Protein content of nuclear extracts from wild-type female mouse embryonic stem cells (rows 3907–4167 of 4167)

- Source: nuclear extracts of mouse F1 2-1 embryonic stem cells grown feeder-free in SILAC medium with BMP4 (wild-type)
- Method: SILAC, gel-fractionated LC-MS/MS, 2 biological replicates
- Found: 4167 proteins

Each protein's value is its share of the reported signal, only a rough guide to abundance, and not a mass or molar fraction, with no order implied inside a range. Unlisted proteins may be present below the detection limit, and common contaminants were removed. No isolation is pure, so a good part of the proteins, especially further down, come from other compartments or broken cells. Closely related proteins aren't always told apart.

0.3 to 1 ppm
gene	description	annotated in
Abcc4	ATP-binding cassette sub-family C member 4	basolateral cell membrane and apical cell membrane
Abhd14b	Putative protein-lysine deacylase ABHD14B	cytoplasm and nucleus
Adprm	Manganese-dependent ADP-ribose/CDP-alcohol diphosphatase	
Adss1	Adenylosuccinate synthetase isozyme 1	cytoplasm and membrane
Afap1	Actin filament-associated protein 1	cytoplasm and cytoskeleton
Alkbh3	Alpha-ketoglutarate-dependent dioxygenase alkB homolog 3	nucleus and cytoplasm
Amph	Amphiphysin	cytoplasmic vesicle and secretory vesicle
Ankrd27	Ankyrin repeat domain-containing protein 27	early endosome and late endosome
Arfrp1	ADP-ribosylation factor-related protein 1	Golgi
Armc10	Armadillo repeat-containing protein 10	endoplasmic reticulum and mitochondrion
Armh3	Armadillo-like helical domain-containing protein 3	Golgi and cytoplasm
Atp1a3	Sodium/potassium-transporting ATPase subunit alpha-3	cell membrane
Bet1	BET1 homolog	endoplasmic reticulum and Golgi
Birc5	Baculoviral IAP repeat-containing protein 5	cytoplasm and nucleus
Bloc1s2	Biogenesis of lysosome-related organelles complex 1 subunit 2	cytoplasm and cytoskeleton
Braf	Serine/threonine-protein kinase B-raf	nucleus and cytoplasm
Brd7	Bromodomain-containing protein 7	nucleus and chromosome
Btg2	Protein BTG2	
Btrc	F-box/WD repeat-containing protein 1A	cytoplasm and nucleus
Cbl	E3 ubiquitin-protein ligase CBL	cytoplasm and cell membrane
Cc2d1a	Coiled-coil and C2 domain-containing protein 1A	cytoplasm and nucleus
Ccdc88a	Girdin	cell membrane and cytoplasm
Ccz1	Vacuolar fusion protein CCZ1 homolog	lysosome
Cdc40	Pre-mRNA-processing factor 17	nucleus
Cep41	Centrosomal protein of 41 kDa	cytoplasm and cytoskeleton
Cnot2	CCR4-NOT transcription complex subunit 2	cytoplasm and nucleus
Coa6	Cytochrome c oxidase assembly factor 6 homolog	mitochondrion
Commd8	COMM domain-containing protein 8	cytoplasm and nucleus
Crbn	Protein cereblon	cytoplasm and nucleus
Custos	Protein CUSTOS	nucleus
Dclk2	Serine/threonine-protein kinase DCLK2	cytoplasm and cytoskeleton
Ddah1	N(G),N(G)-dimethylarginine dimethylaminohydrolase 1	
Desi1	Desumoylating isopeptidase 1	cytoplasm and nucleus
Dlgap4	Disks large-associated protein 4	membrane
Dph6	Diphthine--ammonia ligase	
DSCC1	Sister chromatid cohesion protein DCC1	nucleus
Ehbp1	EH domain-binding protein 1	cytoplasm and membrane
Eif4g3	Eukaryotic translation initiation factor 4 gamma 3	
Elmo1	Engulfment and cell motility protein 1	cytoplasm and cell membrane
Emc1	ER membrane protein complex subunit 1	endoplasmic reticulum
Epb41l3	Band 4.1-like protein 3	cytoplasm and cytoskeleton
Epha4	Ephrin type-A receptor 4	cell membrane and cell projection
Erap1	Endoplasmic reticulum aminopeptidase 1	endoplasmic reticulum
Ethe1	Persulfide dioxygenase ETHE1, mitochondrial	cytoplasm and nucleus
Etnk1	Ethanolamine kinase 1	cytoplasm
Fblim1	Filamin-binding LIM protein 1	cell junction and focal adhesion
Fbxl18	F-box and leucine-rich repeat protein 18	
Fbxo28	F-box only protein 28	chromosome and centromere
Fbxw8	F-box/WD repeat-containing protein 8	cytoplasm and perinuclear region
Frrs1	Ferric-chelate reductase 1	
Fto	Alpha-ketoglutarate-dependent dioxygenase FTO	nucleus and cytoplasm
Fuca1	Tissue alpha-L-fucosidase	lysosome
Fxn	Frataxin, mitochondrial	mitochondrion and cytoplasm
Gabpb2	GA-binding protein subunit beta-2	nucleus
Gmeb1	Glucocorticoid modulatory element-binding protein 1	nucleus and cytoplasm
Gnb2	Guanine nucleotide-binding protein G(I)/G(S)/G(T) subunit beta-2	cytoplasm and perinuclear region
Gosr2	Golgi SNAP receptor complex member 2	Golgi and endoplasmic reticulum
Gspt2	Eukaryotic peptide chain release factor GTP-binding subunit ERF3B	cytoplasm
Gstm3	Glutathione S-transferase Mu 3	cytoplasm
Gtf2h3	General transcription factor IIH subunit 3	nucleus
Gtf3c2	General transcription factor 3C polypeptide 2	nucleus
Gyg1	Glycogenin-1	cytoplasm and nucleus
H1-6	Histone H1t	nucleus and chromosome
Haus8	HAUS augmin-like complex subunit 8	cytoplasm and cytoskeleton
Hgs	Hepatocyte growth factor-regulated tyrosine kinase substrate	cytoplasm and early endosome membrane
Hira	Protein HIRA	nucleus and pml body
Hmgn5	High mobility group nucleosome-binding domain-containing protein 5	nucleus
Ints15	Integrator complex subunit 15	nucleus and chromosome
Ivns1abp	Influenza virus NS1A-binding protein homolog	cytoplasm and cytoskeleton
Khdrbs3	KH domain-containing, RNA-binding, signal transduction-associated protein 3	nucleus
Klf13	Krueppel-like factor 13	nucleus
Krt19	Keratin, type I cytoskeletal 19	
Krt8	Keratin, type II cytoskeletal 8	cytoplasm and nucleus
Kyat1	Kynurenine--oxoglutarate transaminase 1	cytoplasm and cytosol
Lnpep	Leucyl-cystinyl aminopeptidase	cell membrane and endomembrane system
Lrrc2	Leucine-rich repeat-containing protein 2	
M6pr	Cation-dependent mannose-6-phosphate receptor	lysosome
Mbd4	Methyl-CpG-binding domain protein 4	nucleus
Mkln1	Muskelin	cytoplasm and cytosol
Mlec	Malectin	endoplasmic reticulum
Mrpl12	Large ribosomal subunit protein bL12m	mitochondrion
Mrpl33	Large ribosomal subunit protein bL33m	mitochondrion
Mrpl40	Large ribosomal subunit protein mL40	mitochondrion
Mrpl43	Large ribosomal subunit protein mL43	mitochondrion
Mtdh	Protein LYRIC	endoplasmic reticulum and nucleus
Mtss1	Protein MTSS 1	cytoplasm and cytoskeleton
N4bp1	NEDD4-binding protein 1	cytoplasm and cytosol
Nagk	N-acetyl-D-glucosamine kinase	
Ndc80	Kinetochore protein NDC80 homolog	nucleus and chromosome
Ndufaf7	Protein arginine methyltransferase NDUFAF7, mitochondrial	mitochondrion
Ndufb10	NADH dehydrogenase [ubiquinone] 1 beta subcomplex subunit 10	mitochondrion
Ndufs7	NADH dehydrogenase [ubiquinone] iron-sulfur protein 7, mitochondrial	mitochondrion
Ndufv1	NADH dehydrogenase [ubiquinone] flavoprotein 1, mitochondrial	mitochondrion
Nek9	Serine/threonine-protein kinase Nek9	cytoplasm and nucleus
Nkiras2	NF-kappa-B inhibitor-interacting Ras-like protein 2	cytoplasm
Nktr	NK-tumor recognition protein	cell membrane
Nme6	Nucleoside diphosphate kinase 6	
Nol12	Nucleolar protein 12	nucleus and nucleolus
Nuf2	Kinetochore protein Nuf2	nucleus and chromosome
Ociad1	OCIA domain-containing protein 1	endosome
Odc1	Ornithine decarboxylase	
Oxr1	Oxidation resistance protein 1	mitochondrion and nucleus
Paip2	Polyadenylate-binding protein-interacting protein 2	cytoplasm
Papolg	Poly(A) polymerase gamma	nucleus
Pcif1	mRNA (2'-O-methyladenosine-N(6)-)-methyltransferase	nucleus
Pdcl	Phosducin-like protein	cell projection and cilium
Phrf1	PHD and RING finger domain-containing protein 1	
Pik3c3	Phosphatidylinositol 3-kinase catalytic subunit type 3	midbody and late endosome
Plxnb2	Plexin-B2	cell membrane
Praf2	PRA1 family protein 2	endosome membrane
Prmt6	Protein arginine N-methyltransferase 6	nucleus
Psma8	Proteasome subunit alpha type-8	nucleus
Ptcd2	Pentatricopeptide repeat-containing protein 2, mitochondrial	mitochondrion
Ptp4a1	Protein tyrosine phosphatase type IVA 1	cell membrane and early endosome
Pxk	PX domain-containing protein kinase-like protein	cytoplasm and cell membrane
Rab21	Ras-related protein Rab-21	endoplasmic reticulum and Golgi
Rab3gap1	Rab3 GTPase-activating protein catalytic subunit	cytoplasm and endoplasmic reticulum
Rabl2	Rab-like protein 2A	
Raph1	Ras association (RalGDS/AF-6) and pleckstrin homology domains 1	
Rbm22	Pre-mRNA-splicing factor RBM22	nucleus and cytoplasm
Rcc1l	RCC1-like G exchanging factor-like protein	mitochondrion
Ripor1	Rho family-interacting cell polarization regulator 1	cytoplasm and Golgi
Rtf1	RNA polymerase-associated protein RTF1 homolog	nucleus and nucleoplasm
Sacs	Sacsin	cytoplasm
Sdcbp	Syntenin-1	cell junction and focal adhesion
Senp2	Sentrin-specific protease 2	nucleus and nuclear pore complex
Serf2/Serf1	Small EDRK-rich factor 2	
Sh3bp1	SH3 domain-binding protein 1	cell projection and cell junction
Slc7a5	Large neutral amino acids transporter small subunit 1	apical cell membrane and cell membrane
Snap47	Synaptosomal-associated protein 47	endomembrane system and cytoplasm
Snx30	Sorting nexin-30	early endosome membrane
Spast	Spastin	membrane and endoplasmic reticulum
Spdl1	Protein Spindly	cytoplasm and cytoskeleton
Spg11	Spatacsin	cytoplasm and cytosol
Stam	Signal transducing adapter molecule 1	cytoplasm and early endosome membrane
Stoml2	Stomatin-like protein 2, mitochondrial	cell membrane and mitochondrion
Stt3b	Dolichyl-diphosphooligosaccharide--protein glycosyltransferase subunit STT3B	endoplasmic reticulum
Sumo3	Small ubiquitin-related modifier 3	cytoplasm and nucleus
Taf7	Transcription initiation factor TFIID subunit 7	nucleus
Tatdn1	Deoxyribonuclease TATDN1	nucleus
Tbc1d22a	TBC1 domain family member 22A	
Tbpl1	TATA box-binding protein-like 1	cytoplasm and nucleus
Tcf25	Ribosome quality control complex subunit TCF25	nucleus and cytoplasm
Tecpr2	Tectonin beta-propeller repeat containing 2	
Tgif1	Homeobox protein TGIF1	nucleus
Thtpa	Thiamine-triphosphatase	cytoplasm
Timm10	Mitochondrial import inner membrane translocase subunit Tim10	mitochondrion
Timm10b	Mitochondrial import inner membrane translocase subunit Tim10 B	mitochondrion
Tm9sf3	Transmembrane 9 superfamily member 3	membrane
Tmx3	Protein disulfide-isomerase TMX3	endoplasmic reticulum
Tor1a	Torsin-1A	endoplasmic reticulum and nucleus
Tp53	Cellular tumor antigen p53	cytoplasm and nucleus
Tpm2	Tropomyosin beta chain	cytoplasm and cytoskeleton
Tradd	Tumor necrosis factor receptor type 1-associated DEATH domain protein	nucleus and cytoplasm
Ttf1	Transcription termination factor 1	nucleus and nucleolus
Ttl	Tubulin--tyrosine ligase	
Uba52	Ubiquitin-ribosomal protein eL40 fusion protein	cytoplasm and nucleus
Uqcc1	Ubiquinol-cytochrome c reductase complex assembly factor 1	mitochondrion and cytoplasmic vesicle
Utp4	U3 small nucleolar RNA-associated protein 4 homolog	nucleus and nucleolus
Vps11	Vacuolar protein sorting-associated protein 11 homolog	late endosome membrane and lysosome
Vps26c	Vacuolar protein sorting-associated protein 26C	endosome
Wee1	Wee1-like protein kinase	nucleus
Xpc	DNA repair protein complementing XP-C cells homolog	nucleus and chromosome
Yeats2	YEATS domain-containing protein 2	nucleus
Ypel5	Protein yippee-like 5	nucleus and cytoplasm
Ythdf3	YTH domain-containing family protein 3	cytoplasm and cytosol
Zfyve21	Zinc finger FYVE domain-containing protein 21	cell junction and focal adhesion
Zic3	Zinc finger protein ZIC 3	nucleus and cytoplasm
Zmat2	Zinc finger matrin-type protein 2	nucleus
Znf710/Znf366	Zinc finger protein 710	nucleus
Zswim1	Zinc finger SWIM domain-containing protein 1	

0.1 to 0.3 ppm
symbol	name	annotated in
Aars2	Alanine--tRNA ligase, mitochondrial	mitochondrion
Abcb7	Iron-sulfur clusters transporter ABCB7, mitochondrial	mitochondrion
Ankrd49	Ankyrin repeat domain-containing protein 49	nucleus
Atg13	Autophagy-related protein 13	cytoplasm and cytosol
Bak1	Bcl-2 homologous antagonist/killer	mitochondrion
Bnip1	Vesicle transport protein SEC20	endoplasmic reticulum and mitochondrion
Btk	Tyrosine-protein kinase BTK	cytoplasm and cell membrane
Ccdc117	Coiled-coil domain-containing protein 117	cytoplasm and cytoskeleton
Cd151	CD151 antigen	cell membrane
Cog1	Conserved oligomeric Golgi complex subunit 1	Golgi
Crabp2	Cellular retinoic acid-binding protein 2	cytoplasm and endoplasmic reticulum
Ctsz	Cathepsin Z	lysosome
Dnmt3b	DNA (cytosine-5)-methyltransferase 3B	nucleus
Dpm3	Dolichol-phosphate mannosyltransferase subunit 3	endoplasmic reticulum
Dpp9	Dipeptidyl peptidase 9	cytoplasm and cytosol
Eml2	Echinoderm microtubule-associated protein-like 2	cytoplasm and cytoskeleton
Epn2	Epsin-2	cytoplasm
Erlin2	Erlin-2	endoplasmic reticulum
Fam76b	Protein FAM76B	nucleus
Fbxo38	F-box only protein 38	cytoplasm and cytosol
Fdx1	Adrenodoxin, mitochondrial	mitochondrion
Fra10ac1	Protein FRA10AC1 homolog	nucleus
Git2	ARF GTPase-activating protein GIT2	
Hkdc1	Hexokinase HKDC1	cytoplasm and mitochondrion
Hsd17b8	(3R)-3-hydroxyacyl-CoA dehydrogenase	mitochondrion
Kif14	Kinesin-like protein KIF14	nucleus and cytoplasm
Kif3a	Kinesin-like protein KIF3A	cytoplasm and cytoskeleton
Kin	DNA/RNA-binding protein KIN17	nucleus and cytoplasm
Maoa	Amine oxidase [flavin-containing] A	mitochondrion
Mob3a	MOB kinase activator 3A	
Mocs2	Molybdopterin synthase sulfur carrier subunit	cytoplasm and cytosol
Mrpl24	Large ribosomal subunit protein uL24m	mitochondrion
Mrps30	Large ribosomal subunit protein mL65	mitochondrion
Msantd5f3	Myb/SANT DNA binding domain containing 5 family member 3	
Mtif3	Translation initiation factor IF-3, mitochondrial	mitochondrion
Nadk	NAD kinase	
Nck1	SH2/SH3 adapter protein Nck1	cytoplasm and endoplasmic reticulum
Nlrp4f	NACHT, LRR and PYD domains-containing protein 4F	cytoplasm
Nol7	U3 small nucleolar RNA-associated protein NOL7	nucleus and nucleolus
Nrf1	Nuclear respiratory factor 1	nucleus
Nudt11/Nudt10	Diphosphoinositol polyphosphate phosphohydrolase 3-beta	cytoplasm
Osbpl1a	Oxysterol-binding protein-related protein 1	late endosome
Pctp	Phosphatidylcholine transfer protein	cytoplasm
Pcyox1l	Prenylcysteine oxidase 1-like	secreted
Pecr	Peroxisomal trans-2-enoyl-CoA reductase	peroxisome
Plscr1	Phospholipid scramblase 1	cell membrane and nucleus
Prkaa1/Prkaa2	5'-AMP-activated protein kinase catalytic subunit alpha-1	cytoplasm and nucleus
Rab34	Ras-related protein Rab-34	cytoplasm and Golgi
Rad51c	DNA repair protein RAD51 homolog 3	nucleus and cytoplasm
Rbm15b	Putative RNA-binding protein 15B	nucleus and nucleoplasm
Rbm47	RNA-binding protein 47	nucleus and cytoplasm
Sacm1l	Phosphatidylinositol-3-phosphatase SAC1	endoplasmic reticulum and Golgi
Smug1	Single-strand selective monofunctional uracil DNA glycosylase	nucleus
Stxbp1	Syntaxin-binding protein 1	cytoplasm and cytosol
Synj1	Synaptojanin-1	cytoplasm and perinuclear region
Taf10	Transcription initiation factor TFIID subunit 10	nucleus
Tcf20	Transcription factor 20	nucleus
Vps13a	Intermembrane lipid transfer protein VPS13A	mitochondrion and endoplasmic reticulum
Vps8	Vacuolar protein sorting-associated protein 8 homolog	
Zc3h8	Zinc finger CCCH domain-containing protein 8	nucleus
Zfp280b	Zinc finger protein 280B	
Zmat3	Zinc finger matrin-type protein 3	nucleus and nucleolus
Znf654	Zinc finger protein 654	nucleus

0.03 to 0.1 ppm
gene name	protein name	annotated in
Ap1s2	AP-1 complex subunit sigma-2	Golgi and cytoplasmic vesicle membrane
Cdca8	Borealin	nucleus and nucleolus
Cdk5rap2	CDK5 regulatory subunit-associated protein 2	cytoplasm and cytoskeleton
Cic	Protein capicua homolog	nucleus
Clmn	Calmin	membrane and cytoplasm
Dscam	Cell adhesion molecule DSCAM	cell membrane and cell projection
Ebp	3-beta-hydroxysteroid-Delta(8),Delta(7)-isomerase	endoplasmic reticulum and nucleus
Fam76a	Protein FAM76A	
Garre1	Granule associated Rac and RHOG effector 1	
Ggct	Gamma-glutamylcyclotransferase	
Hip1r	Huntingtin-interacting protein 1-related protein	cytoplasm and perinuclear region
Hspb8	Heat shock protein beta-8	cytoplasm and nucleus
Kank2	KN motif and ankyrin repeat domain-containing protein 2	cytoplasm and mitochondrion
Kdsr	3-ketodihydrosphingosine reductase	endoplasmic reticulum
Mrpl18	Large ribosomal subunit protein uL18m	mitochondrion
Mtif2	Translation initiation factor IF-2, mitochondrial	mitochondrion
Nsmce2	E3 SUMO-protein ligase NSE2	nucleus and chromosome
Ntaq1	Protein N-terminal glutamine amidohydrolase	cytoplasm and cytosol
Pim1	Serine/threonine-protein kinase pim-1	cytoplasm and nucleus
Ppp1r12c	Protein phosphatase 1 regulatory subunit 12C	cytoplasm and cytoskeleton
Ppp1r18	Phostensin	cytoplasm and cytoskeleton
RO60	RNA-binding protein Ro60	cytoplasm
Taf4	TATA-box binding protein associated factor 4	
Thap1	THAP domain-containing protein 1	nucleus and nucleoplasm
Zbtb11	Zinc finger and BTB domain-containing protein 11	nucleus and nucleolus

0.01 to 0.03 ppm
gene	name	annotated in
Cenpm	Centromere protein M	nucleus and cytoplasm
Myo6	Unconventional myosin-VI	Golgi and nucleus